**JPT1, Jupiter microtubule associated homolog 1, Macaca mulatta**

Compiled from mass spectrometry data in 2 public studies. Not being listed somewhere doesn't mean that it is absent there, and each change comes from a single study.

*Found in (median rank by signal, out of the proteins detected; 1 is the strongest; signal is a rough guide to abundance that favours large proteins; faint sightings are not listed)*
carotid artery: #410 of 4500 (1 study)
femoral vein: #430 of 3300 (1 study)
femoral artery: #540 of 3500 (1 study)
primary visual cortex: #350 of 1200 (1 study)
entorhinal cortex: #360 of 1300 (1 study)
dorsolateral prefrontal cortex: #430 of 1100 (1 study)
superior temporal gyrus: #1600 of 6000 (1 study)
supramarginal gyrus: #1800 of 6200 (1 study)
hypothalamus: #1900 of 6100 (1 study)
spleen: #2900 of 6400 (1 study)
cecum: #4100 of 6500 (1 study)
pituitary gland: #4800 of 7200 (1 study)